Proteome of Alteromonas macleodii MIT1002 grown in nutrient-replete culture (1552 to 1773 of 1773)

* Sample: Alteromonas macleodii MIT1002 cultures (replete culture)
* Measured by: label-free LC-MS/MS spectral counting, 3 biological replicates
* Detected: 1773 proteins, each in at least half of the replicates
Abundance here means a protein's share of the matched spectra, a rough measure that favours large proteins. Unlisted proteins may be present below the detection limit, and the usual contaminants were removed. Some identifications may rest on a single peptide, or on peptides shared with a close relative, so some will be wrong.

1552. transcription elongation factor GreB (VTP56528.1)  110 ppm
1553. riboflavin synthase alpha chain (VTP53955.1)  110 ppm
1554. endoglucanase (VTP55379.1)  110 ppm
1555. hypothetical protein MIT1002_03922 (VTP56350.1)  110 ppm
1556. PH domain-containing protein (VTP55395.1)  110 ppm
1557. hypothetical protein MIT1002_04226 (VTP58133.1)  110 ppm
1558. POT family (VTP50948.1)  110 ppm
1559. ribonuclease HI (VTP52010.1)  110 ppm
1560. Sec-independent protein translocase TatD (VTP50493.1)  110 ppm
1561. SlyX protein (VTP56516.1)  110 ppm
1562. peptide/nickel transport system substrate-binding protein (VTP54408.1)  110 ppm
1563. putative (di)nucleoside polyphosphate hydrolase (VTP50626.1)  110 ppm
1564. hypothetical protein MIT1002_01455 (VTP51558.1)  110 ppm
1565. cold-shock DNA-binding protein family (VTP52276.1)  110 ppm
1566. iron(III) transport system ATP-binding protein (VTP50108.1)  110 ppm
1567. transcriptional regulator (VTP54537.1)  110 ppm
1568. FMN adenylyltransferase /riboflavin kinase (VTP54042.1)  110 ppm
1569. AlkP superfamily (VTP50717.1)  110 ppm
1570. hypothetical protein MIT1002_01075 (VTP51049.1)  110 ppm
1571. TIGR02281 family (VTP53697.1)  110 ppm
1572. DsbA family (VTP53235.1)  110 ppm
1573. Iron-containing redox enzyme (VTP50778.1)  110 ppm
1574. acyl-CoA thioesterase II (VTP51944.1)  110 ppm
1575. response regulator receiver modulated diguanylate cyclase (VTP54793.1)  110 ppm
1576. S subunit (VTP54941.1)  110 ppm
1577. serine protease AprX (VTP55548.1)  110 ppm
1578. tRNA pseudouridine38-40 synthase (VTP53638.1)  110 ppm
1579. phosphoglycolate phosphatase (VTP52074.1)  110 ppm
1580. BirA family transcriptional regulator (VTP55576.1)  110 ppm
1581. outer membrane receptor for ferrienterochelin and colicins (VTP50895.1)  110 ppm
1582. DUF1456 family (VTP54400.1)  95 ppm
1583. tRNA(Ile)-lysidine synthase (VTP50995.1)  95 ppm
1584. VTP53983.1  95 ppm
1585. outer-membrane receptor for ferric coprogen and ferric-rhodotorulic acid (VTP50076.1)  95 ppm
1586. ribosome biogenesis GTPase A (VTP54336.1)  95 ppm
1587. pyrroloquinoline-quinone synthase (VTP55090.1)  95 ppm
1588. FKBP-type peptidyl-prolyl cis-trans isomerase SlpA (VTP54036.1)  94 ppm
1589. PhoT family (VTP50731.1)  94 ppm
1590. hypothetical protein MIT1002_03209 (VTP54937.1)  94 ppm
1591. Type I restriction modification DNA specificity domain-containing protein (VTP56690.1)  94 ppm
1592. Phosphopantetheine adenylyltransferase (VTP50051.1)  94 ppm
1593. Septal ring factor EnvC (VTP50474.1)  94 ppm
1594. imidazole glycerol phosphate synthase subunit hisH (VTP53839.1)  94 ppm
1595. Outer membrane receptor proteins (VTP56278.1)  94 ppm
1596. hypothetical protein MIT1002_00310 (VTP50300.1)  94 ppm
1597. hypothetical protein MIT1002_02187 (VTP52970.1)  94 ppm
1598. Delta-9 acyl-phospholipid desaturase (VTP55249.1)  94 ppm
1599. flagellar protein FliO/FliZ (VTP51068.1)  94 ppm
1600. transcriptional regulator (VTP53959.1)  94 ppm
1601. PTS IIA-like nitrogen-regulatory protein PtsN (VTP50803.1)  94 ppm
1602. flagellar hook-associated protein 1 FlgK (VTP51024.1)  94 ppm
1603. N-acetylglucosamine 6-phosphate deacetylase (VTP50887.1)  94 ppm
1604. Uncharacterised nucleotidyltransferase (VTP54211.1)  94 ppm
1605. Signal transduction histidine kinase (VTP50633.1)  94 ppm
1606. Outer membrane receptor proteins (VTP54314.1)  94 ppm
1607. butyryl-CoA dehydrogenase (VTP53145.1)  94 ppm
1608. hypothetical protein MIT1002_02235 (VTP53065.1)  94 ppm
1609. 23S rRNA (guanine745-N1)-methyltransferase (VTP52570.1)  94 ppm
1610. autotransporter secretion inner membrane protein TamB (VTP56603.1)  94 ppm
1611. hypothetical protein MIT1002_03999 (VTP56504.1)  94 ppm
1612. DNA replication and repair protein RecN (VTP51534.1)  94 ppm
1613. putative ABC transport system permease protein (VTP51480.1)  94 ppm
1614. tRNA (uracil-5-)-methyltransferase (VTP55245.1)  94 ppm
1615. LSU ribosomal protein L30P (VTP55676.1)  94 ppm
1616. VTP51210.1  94 ppm
1617. apolipoprotein D and lipocalin family protein (VTP56008.1)  94 ppm
1618. YhdH/YhfP family (VTP53608.1)  94 ppm
1619. esterase (VTP53173.1)  94 ppm
1620. [LSU ribosomal protein L11P]-lysine N-methyltransferase (VTP56418.1)  94 ppm
1621. Acetoin utilization deacetylase AcuC (VTP50129.1)  94 ppm
1622. MFP subunit (VTP50410.1)  94 ppm
1623. Acyl-CoA hydrolase (VTP51140.1)  94 ppm
1624. type II secretion system protein N (GspN) (VTP56478.1)  94 ppm
1625. PAS domain S-box-containing protein (VTP51572.1)  94 ppm
1626. Protein of unknown function DUF58 (VTP51249.1)  94 ppm
1627. serine/threonine-protein kinase HipA (VTP56698.1)  93 ppm
1628. DUF1428 family (VTP54821.1)  93 ppm
1629. ferric enterobactin receptor (VTP55952.1)  93 ppm
1630. NAD+ diphosphatase (VTP56100.1)  93 ppm
1631. erythrose 4-phosphate dehydrogenase (VTP50839.1)  93 ppm
1632. cysteine desulfurase IscS (VTP54141.1)  93 ppm
1633. DNA replication protein DnaC (VTP56754.1)  93 ppm
1634. MSHA biogenesis protein MshE (VTP50201.1)  93 ppm
1635. Platelet-activating factor acetylhydrolase (VTP50184.1)  93 ppm
1636. Signal transduction histidine kinase (VTP54466.1)  93 ppm
1637. Uncharacterized conserved protein YaeQ (VTP54438.1)  93 ppm
1638. hypothetical protein MIT1002_00288 (VTP50278.1)  93 ppm
1639. GTP cyclohydrolase II (VTP50135.1)  93 ppm
1640. 1-deoxy-D-xylulose 5-phosphate reductoisomerase (VTP50985.1)  93 ppm
1641. AZL_007920/MXAN_0976 family protein (VTP50902.1)  93 ppm
1642. MFS transporter (VTP56194.1)  76 ppm
1643. hypothetical protein MIT1002_04184 (VTP58091.1)  76 ppm
1644. CubicO group peptidase (VTP54478.1)  76 ppm
1645. small GTP-binding protein domain-containing protein (VTP55333.1)  75 ppm
1646. CRP/FNR family transcriptional regulator (VTP52882.1)  75 ppm
1647. protein of unknown function (DUF1904) (VTP55038.1)  75 ppm
1648. methyl-accepting chemotaxis sensory transducer with Pas/Pac sensor (VTP50872.1)  75 ppm
1649. AsnC family (VTP52958.1)  75 ppm
1650. NADPH:quinone reductase (VTP53223.1)  75 ppm
1651. protein tyrosine phosphatase (VTP51434.1)  75 ppm
1652. EF-hand domain pair (VTP52602.1)  75 ppm
1653. Fe-S cluster biosynthesis and repair protein YggX (VTP50231.1)  75 ppm
1654. dihydrofolate reductase (VTP50603.1)  75 ppm
1655. tRNA A37 threonylcarbamoyladenosine dehydratase (VTP52482.1)  75 ppm
1656. hypothetical protein MIT1002_01356 (VTP51378.1)  75 ppm
1657. Protein of unknown function (DUF3549) (VTP50972.1)  75 ppm
1658. Ribose 5-phosphate isomerase RpiB (VTP54734.1)  75 ppm
1659. LysR family (VTP51094.1)  75 ppm
1660. Glyoxylase (VTP55457.1)  75 ppm
1661. hydrogenase expression/formation protein HypE (VTP50272.1)  75 ppm
1662. protein of unknown function (DUF350) (VTP54295.1)  75 ppm
1663. PAS/PAC sensor signal transduction histidine kinase (VTP51056.1)  75 ppm
1664. hypothetical protein MIT1002_02332 (VTP53257.1)  75 ppm
1665. UPF0176 protein (VTP52600.1)  75 ppm
1666. lipoprotein-releasing system permease protein (VTP52020.1)  75 ppm
1667. lipoprotein NlpD (VTP50605.1)  75 ppm
1668. cation diffusion facilitator family transporter (VTP52718.1)  75 ppm
1669. BAAT / Acyl-CoA thioester hydrolase C terminal (VTP53103.1)  75 ppm
1670. hypothetical protein MIT1002_04233 (VTP58140.1)  75 ppm
1671. hypothetical protein MIT1002_00118 (VTP50109.1)  75 ppm
1672. Recombination protein MgsA (VTP52952.1)  75 ppm
1673. 3-hydroxyacyl-CoA dehydrogenase (VTP52122.1)  75 ppm
1674. NAD(P)-dependent dehydrogenase (VTP50701.1)  75 ppm
1675. VTP54569.1  75 ppm
1676. vitamin B12 transport system substrate-binding protein (VTP54811.1)  75 ppm
1677. hypothetical protein MIT1002_01265 (VTP51230.1)  75 ppm
1678. Acetyl-CoA acetyltransferase (VTP55036.1)  75 ppm
1679. Glycosyl transferase family 2 (VTP51877.1)  75 ppm
1680. Tetratricopeptide repeat-containing protein (VTP52238.1)  75 ppm
1681. translation initiation factor 1 (eIF-1/SUI1) (VTP51310.1)  75 ppm
1682. putative PEP-CTERM system histidine kinase (VTP54634.1)  75 ppm
1683. Short-chain dehydrogenase (VTP53927.1)  75 ppm
1684. GPH family (VTP56708.1)  75 ppm
1685. LSU ribosomal protein L34P (VTP56770.1)  75 ppm
1686. hypothetical protein MIT1002_02615 (VTP53799.1)  75 ppm
1687. Protein of unknown function (DUF2891) (VTP51168.1)  75 ppm
1688. VTP51258.1  75 ppm
1689. septum site-determining protein MinC (VTP54853.1)  75 ppm
1690. PAS/PAC sensor hybrid histidine kinase (VTP55151.1)  75 ppm
1691. hypothetical protein MIT1002_02544 (VTP53657.1)  75 ppm
1692. hypothetical protein MIT1002_00043 (VTP50036.1)  75 ppm
1693. glycerophosphoryl diester phosphodiesterase (VTP50477.1)  75 ppm
1694. multi-sensor hybrid histidine kinase (VTP52150.1)  75 ppm
1695. dedicated sortase system histidine kinase (VTP55913.1)  75 ppm
1696. SNARE-associated domain (VTP50606.1)  75 ppm
1697. ATP-dependent DNA helicase Rep (VTP50064.1)  75 ppm
1698. Prolyl oligopeptidase family protein (VTP51546.1)  75 ppm
1699. diguanylate cyclase (GGDEF) domain-containing protein (VTP51977.1)  75 ppm
1700. hypothetical protein MIT1002_01556 (VTP51742.1)  75 ppm
1701. LacI family (VTP50341.1)  75 ppm
1702. Pimeloyl-ACP methyl ester carboxylesterase (VTP51948.1)  75 ppm
1703. DNA-binding transcriptional regulator (VTP50319.1)  75 ppm
1704. LacI family (VTP53451.1)  75 ppm
1705. ATP-binding cassette (VTP56508.1)  75 ppm
1706. chorismate mutase (VTP51304.1)  74 ppm
1707. Hydrogenase nickel incorporation protein HypB (VTP50269.1)  74 ppm
1708. TetR family (VTP51616.1)  74 ppm
1709. glutathione S-transferase (VTP54843.1)  74 ppm
1710. Gluconate 2-dehydrogenase subunit 3 (VTP50359.1)  74 ppm
1711. hypothetical protein MIT1002_00061 (VTP50054.1)  74 ppm
1712. glycerophosphoryl diester phosphodiesterase (VTP51212.1)  74 ppm
1713. hypothetical protein MIT1002_01935 (VTP52480.1)  74 ppm
1714. 50S ribosomal protein L16 3-hydroxylase (VTP52262.1)  74 ppm
1715. hypothetical protein MIT1002_01706 (VTP52034.1)  74 ppm
1716. Pimeloyl-ACP methyl ester carboxylesterase (VTP56262.1)  74 ppm
1717. Protein of unknown function (DUF2796) (VTP56224.1)  74 ppm
1718. Glycosyltransferase involved in cell wall bisynthesis (VTP50955.1)  74 ppm
1719. 2-cyclic phosphodiesterase (VTP54088.1)  74 ppm
1720. putative iron-dependent peroxidase (VTP50405.1)  74 ppm
1721. hypothetical protein MIT1002_00524 (VTP50506.1)  74 ppm
1722. lipid-A-disaccharide kinase (VTP52466.1)  74 ppm
1723. Polyketide cyclase / dehydrase and lipid transport (VTP51952.1)  74 ppm
1724. Pimeloyl-ACP methyl ester carboxylesterase (VTP53747.1)  74 ppm
1725. 2-amino-4-hydroxy-6-hydroxymethyldihydropteridinediphosphokinase (VTP55895.1)  74 ppm
1726. heat shock protein Hsp15 (VTP56454.1)  74 ppm
1727. tRNA threonylcarbamoyladenosine biosynthesis protein TsaB (VTP53753.1)  74 ppm
1728. hypothetical protein MIT1002_01813 (VTP52240.1)  74 ppm
1729. Putative intracellular protease/amidase (VTP55493.1)  74 ppm
1730. hypothetical protein MIT1002_04094 (VTP56692.1)  74 ppm
1731. Protein of unknown function (DUF563) (VTP55632.1)  74 ppm
1732. ribonuclease J (VTP53323.1)  57 ppm
1733. conserved hypothetical protein (VTP51131.1)  57 ppm
1734. hypothetical protein MIT1002_03514 (VTP55534.1)  57 ppm
1735. Peptidoglycan/LPS O-acetylase OafA/YrhL (VTP51896.1)  57 ppm
1736. hypothetical protein MIT1002_04194 (VTP58101.1)  57 ppm
1737. OmpR family (VTP50787.1)  57 ppm
1738. L-lactate dehydrogenase (cytochrome) (VTP55109.1)  57 ppm
1739. serine/threonine-protein kinase HipA (VTP50067.1)  57 ppm
1740. 3-deoxy-D-manno-octulosonic-acid transferase (VTP50380.1)  57 ppm
1741. cobalt-zinc-cadmium resistance protein CzcA (VTP50288.1)  57 ppm
1742. biotin-dependent carboxylase uncharacterized domain-containing protein (VTP53185.1)  57 ppm
1743. TetR family (VTP51780.1)  56 ppm
1744. hypothetical protein MIT1002_00309 (VTP50299.1)  56 ppm
1745. Adenylate kinase (VTP52412.1)  56 ppm
1746. Chemotaxis signal transduction protein (VTP58126.1)  56 ppm
1747. Na+/proline symporter (VTP51556.1)  56 ppm
1748. glutamyl-Q tRNA(Asp) synthetase (VTP55891.1)  56 ppm
1749. Cu/Ag efflux pump CusA (VTP53197.1)  56 ppm
1750. multidrug efflux pump (VTP50707.1)  56 ppm
1751. lipid-A-disaccharide synthase (VTP50991.1)  56 ppm
1752. ATP-binding cassette (VTP56198.1)  56 ppm
1753. serine/threonine protein kinase (VTP52642.1)  56 ppm
1754. hypothetical protein MIT1002_03481 (VTP55467.1)  56 ppm
1755. Acyl-CoA dehydrogenase (VTP50078.1)  56 ppm
1756. ATPase components of ABC transporters with duplicated ATPase domains (VTP50889.1)  56 ppm
1757. GAF domain-containing protein (VTP51328.1)  56 ppm
1758. mercuric ion binding protein (VTP52726.1)  56 ppm
1759. UPF0716 protein FxsA (VTP56380.1)  56 ppm
1760. GTP cyclohydrolase I (VTP56022.1)  56 ppm
1761. Kynureninase (VTP51975.1)  56 ppm
1762. ATP-binding cassette (VTP51284.1)  56 ppm
1763. type IV pilus assembly protein PilO (VTP50436.1)  56 ppm
1764. Sulfotransferase family protein (VTP54251.1)  56 ppm
1765. PKHD-type hydroxylase (VTP55956.1)  56 ppm
1766. CBS domain-containing protein (VTP56268.1)  56 ppm
1767. phosphonoacetate hydrolase (VTP50537.1)  56 ppm
1768. PAS/PAC sensor signal transduction histidine kinase (VTP50730.1)  56 ppm
1769. cell division checkpoint GTPase YihA (VTP50010.1)  56 ppm
1770. von Willebrand factor type A domain-containing protein (VTP55807.1)  56 ppm
1771. hypothetical protein MIT1002_02959 (VTP54458.1)  56 ppm
1772. Peptidase family S41 (VTP50876.1)  56 ppm
1773. Stage V sporulation protein SpoVR/YcgB (VTP51199.1)  56 ppm